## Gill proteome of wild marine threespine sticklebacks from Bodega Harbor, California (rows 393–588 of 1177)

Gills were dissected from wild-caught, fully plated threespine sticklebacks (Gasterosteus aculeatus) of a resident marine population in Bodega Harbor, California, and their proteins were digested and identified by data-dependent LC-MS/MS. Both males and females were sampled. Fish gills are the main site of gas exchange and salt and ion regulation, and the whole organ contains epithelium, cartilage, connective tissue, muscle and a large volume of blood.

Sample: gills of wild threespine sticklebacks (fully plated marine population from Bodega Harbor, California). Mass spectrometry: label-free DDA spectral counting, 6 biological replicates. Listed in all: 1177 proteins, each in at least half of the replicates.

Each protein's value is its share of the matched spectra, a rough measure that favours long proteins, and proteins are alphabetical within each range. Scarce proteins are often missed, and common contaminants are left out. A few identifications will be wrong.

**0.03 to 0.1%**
Gene or accession	Protein
ALYREF	THO complex subunit 4 / Transcriptional coactivator Aly-REF / bZIP-enhancing factor BEF
CAPZA1	Actin-capping protein CapZ subunit alpha
CMPK1	UMP-CMP kinase
DBI	Acyl-CoA-binding protein / Endozepine / Diazepam-binding inhibitor
G3N4J5	Actin-related protein 2A
G3N556	Proteasome subunit alpha type-5 / Macropain zeta
G3N574	Voltage-dependent anion-selective channel protein 2
G3N599	Complement factor I
G3N5E5	Fibromodulin
G3N6A9	Filamin-C
G3N6B5	Ferrochelatase
G3N6Z2	RNA-binding protein 4.1
G3N754	Histone H2A
G3N766	Glutathione peroxidase
G3N7B4	Interphotoreceptor matrix proteoglycan 1 / Sialoprotein associated with cones and rods
G3N8Q7	Abhydrolase domain-containing protein 14B
G3N9B7	Serine and arginine rich splicing factor 3a
G3N9S1	Inter-alpha-trypsin inhibitor heavy chain 3
G3N9Y5	SAM domain and HD domain-containing protein 1
G3NA52	small monomeric GTPase
G3NA75	Protein DJ-1
G3NAC3	Sciellin
G3NBX6	Elongation factor 1-alpha
G3NBY3	Neuroblast differentiation-associated protein AHNAK
G3NC06	Proteasome activator complex subunit 1 / Proteasome activator 28 alpha
G3NC41	Voltage-dependent anion-selective channel protein 2
G3NCE8	Cadherin 1
G3NCK6	Propionyl-CoA carboxylase alpha
G3NCR2	Serine/arginine-rich splicing factor 4
G3NCX8	Apolipoprotein Eb
G3ND82	Protein disulfide-isomerase A4
G3NDA3	Myelin basic protein
G3NDN8	Trifunctional enzyme subunit alpha
G3NG36	Small nuclear ribonucleoprotein Sm B
G3NGI8	Protein S 100-A4 / Ictacalcin
G3NGJ4	Protein S100-A1
G3NGQ4	Glycyl-tRNA synthetase
G3NI20	Polyadenylate-binding protein 1
G3NI89	Lipoma-preferred partner homolog
G3NIZ7	Twinfilin-1
G3NJB7	Voltage-dependent anion-selective channel protein 2
G3NJJ9	Laminin subunit beta-2
G3NKB3	Putative PIP5K1A and PSMD4-like protein
G3NKU8	Eukaryotic translation initiation factor 4H
G3NL81	NADH dehydrogenase [ubiquinone] iron-sulfur protein 4
G3NL90	Actin-related protein 2/3 complex subunit 1A
G3NLJ0	60S ribosomal protein L35A
G3NMD3	Glutaredoxin-related protein 5, mitochondrial
G3NMS6	GDP-mannose 46 dehydratase
G3NN59	Lupus La protein
G3NN97	Calmodulin
G3NNI3	60S acidic ribosomal protein P2
G3NPE2	Guanine nucleotide-binding protein Gi/Gs/Gt subunit beta-1
G3NPT9	Septin-2
G3NQ63	Elongation factor 1-delta
G3NQ97	Fetuin B
G3NQD7	Mucin-5B
G3NQG7	Proteasome subunit alpha type-2 / Macropain C3
G3NR25	Complement factor H
G3NRC6	Ferritin M
G3NS60	ATP-dependent RNA helicase DDX39A
G3NSF9	von Willebrand factor A domain-containing protein 5A
G3NSK3	Eukaryotic translation initiation factor 3 subunit H
G3NSL4	Ceruloplasmin
G3NSW1	Kunitz-type protease inhibitor 1
G3NT55	Nuclease-sensitive element-binding protein 1 / Y-box transcription factor
G3NT93	Pyruvate kinase
G3NTE7	Glutathione S-transferase
G3NTF7	Dynactin subunit 2
G3NU80	Poly[rC]-binding protein 2
G3NUQ0	Collagen alpha-1 type II chain
G3NUV8	Succinyl-CoA:3-ketoacid-coenzyme A transferase
G3NVC1	Creatine kinase U-type, mitochondrial
G3NVH9	Phosphoglucomutase-1
G3NVV4	Matrix Gla protein
G3NW33	Myosin light chain 2
G3NWQ0	Actin-related protein 2/3 complex subunit 5
G3NWV4	Calcium transporting ATPase E1
G3NXC1	Prothymosin alpha
G3NZ46	Eukaryotic translation initiation factor 4B
G3NZG1	S-formylglutathione hydrolase
G3NZH1	Protein-glutamine gamma-glutamyltransferase 2
G3P073	Troponin I
G3P0X6	Actinoporin-like protein
G3P199	EWS RNA-binding protein 1b
G3P1C3	NADH dehydrogenase [ubiquinone] 1 alpha 7
G3P2X2	Endoplasmic reticulum resident protein 44
G3P331	Synaptic vesicle membrane protein VAT-1 homolog
G3P3C8	Isocitrate dehydrogenase
G3P3G8	T-complex protein 1 subunit alpha
G3P3I0	Interferon-induced GTP-binding protein Mx
G3P4V7	NHP2-like protein 1
G3P4Y4	Protein disulfide-isomerase A6
G3P594	NADH dehydrogenase [ubiquinone] 1 alpha 4
G3P5J3	Angiotensinogen
G3P5J5	Flotillin-1
G3P5K0	Vitellogenin 2
G3P621	Tributyltin binding protein type 1
G3P692	Alpha-aminoadipic semialdehyde dehydrogenase
G3P6L9	Myosin 13 heavy chain
G3P7C9	Host cell factor 1
G3P7R2	Dynamin-2
G3P8L5	3-hydroxyacyl-CoA dehydrogenase type 2
G3P8Z0	Splicing factor U2AF 65 kDa subunit
G3P9F1	Serine/threonine-protein kinase PAK 2
G3PAZ5	Drebrin-like protein
G3PC16	High mobility group protein B1
G3PC44	Adenosine deaminase
G3PD63	Hibernation-specific plasma protein HP-55
G3PDM0	Choriogenin / Zona pellucida glycoprotein 4
G3PDW0	40S ribosomal protein S7
G3PFE7	Apoptosis-associated speck-like protein containing a CARD
G3PG62	Persulfide dioxygenase ETHE1, mitochondrial
G3PGE4	Eukaryotic translation initiation factor 5A-1
G3PGE5	Methylmalonate-semialdehyde dehydrogenase [acylating]
G3PGZ8	Ig mu chain C region membrane-bound form
G3PH64	Calumenin b
G3PH88	Peptidyl-prolyl cis-trans isomerase FKBP3
G3PHC6	DnaJ homolog subfamily A member 2
G3PHQ3	Ran-specific GTPase-activating protein / Ran-binding protein 1
G3PI88	60S ribosomal protein L10
G3PJ14	Laminin subunit alpha-3
G3PJ37	ELAV-like protein 1
G3PJ54	Vacuolar protein sorting-associated protein 4B / Cell migration-inducing gene 1 / SKD1
G3PJP7	Dihydrolipoamide acetyltransferase component of pyruvate dehydrogenase complex
G3PJU0	Myosin light chain 2
G3PKP7	NADH dehydrogenase [ubiquinone] 1 alpha 9
G3PL83	Grancalcin
G3PLX6	U2 small nuclear ribonucleoprotein A'
G3PMG0	Phosphatidylethanolamine-binding protein 1
G3PMY2	Uroporphyrinogen decarboxylase
G3PN26	Metalloendopeptidase
G3PNV5	Transcriptional activator protein Pur-beta
G3PNV9	Peroxiredoxin-6
G3PP08	60S ribosomal protein L27
G3PPI9	Protein SET
G3PPP0	Glutamyl-prolyl-tRNA synthetase
G3PPP6	Lactoylglutathione lyase
G3PPP7	Probable uridine nucleosidase 2
G3PPQ5	Uridine nucleosidase 1
G3PPW2	Serine/arginine-rich splicing factor 2
G3PQ59	Glucose-6-phosphate isomerase
G3PQ71	Cold-inducible RNA-binding protein A / Hyperosmotic glycine rich protein A
G3PQL2	ATP synthase-coupling factor 6
G3PQV3	Secreted phosphoprotein 2 / 24kDa
G3PQW2	IMP Cyclohydrolase
G3PRR5	Serum deprivation-response protein / Cavin-2
G3PS46	Ferritin H
G3PS60	60S acidic ribosomal protein P2
G3PSE7	40S ribosomal protein S28
G3PT54	60S ribosomal protein L13
G3PTX8	Cytochrome c oxidase subunit 4
G3PUE2	60S ribosomal protein L28
G3PUN8	60S ribosomal protein L9
G3PVR9	NADH dehydrogenase [ubiquinone] iron-sulfur protein 8
G3PWA9	Thioredoxin domain-containing protein 12
G3PWF4	Peptidyl-prolyl cis-trans isomerase D / Cyclophilin D
G3PWK6	Actin-related protein 2/3 complex subunit 1B
G3PXG1	PDZ and LIM domain protein 5
G3PXH5	Calnexin
G3PXI6	Calreticulin
G3PY86	ADP/ATP translocase
G3PYU1	Cathepsin D
G3PZ70	Ras GTPase-activating protein-binding protein 2
G3PZK5	Alpha-1-microglobulin
G3Q087	Actin-related protein 2/3 complex subunit 3
G3Q0Y1	Myozenin 2b
G3Q1H7	Tight junction protein ZO-2
G3Q306	PDZ and LIM domain protein 7
G3Q3F0	Catenin delta-1
G3Q3Z6	Clathrin light chain A
G3Q402	Tropomyosin alpha-1 chain
G3Q434	Hypoxanthine-guanine phosphoribosyltransferase
G3Q461	Methylglutaconyl-CoA hydratase
G3Q4Q0	Plastin-3
G3Q4R3	Ubiquitin-conjugating enzyme E2 N
G3Q4Z0	Tubulin beta chain
G3Q572	Phosphoglycerate mutase
G3Q5J2	Actin cross-linking protein alpha-actinin 3
G3Q723	SEA domain-containing protein
G3Q7P7	Mitochondrial inner membrane protein / Mitofilin
G3Q8S1	V-type proton ATPase subunit E 1
G3Q930	RNA-binding protein 4B
G3Q932	calpain-2
G3Q990	Ependymin
G3QAD0	Nucleophosmin
G3QAE1	Apoptosis-inducing factor 1
G3QAV6	Sorting nexin 12
G3QB34	T-complex protein 1 chaperonin subunit zeta
G3QBL6	60S ribosomal protein L23A
G3QBP8	Glycogen phosphorylase
G3QC13	Dihydropyrimidinase-related protein 3
HINT1	Histidine triad nucleotide-binding protein 1 / Protein kinase C inhibitor 1
MTAP	S-methyl-5'-thioadenosine phosphorylase
OLA1	Obg-like ATPase 1
PHB2	Prohibitin-2